# T-complex protein 1 subunit delta (JEQ12_013827), Ovis aries

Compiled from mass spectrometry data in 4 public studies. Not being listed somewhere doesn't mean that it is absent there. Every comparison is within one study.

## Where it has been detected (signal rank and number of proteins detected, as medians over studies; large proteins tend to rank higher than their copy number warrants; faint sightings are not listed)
sperm | rank 80 of 580 (1 study)
lymphatic muscle cells | rank 140 of 770 (1 study)
liver | rank 470 of 4800 (1 study)

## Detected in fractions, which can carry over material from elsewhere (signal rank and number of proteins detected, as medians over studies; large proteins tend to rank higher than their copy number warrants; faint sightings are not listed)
amniotic epithelial cells, culture medium | rank 410 of 2400 (1 study)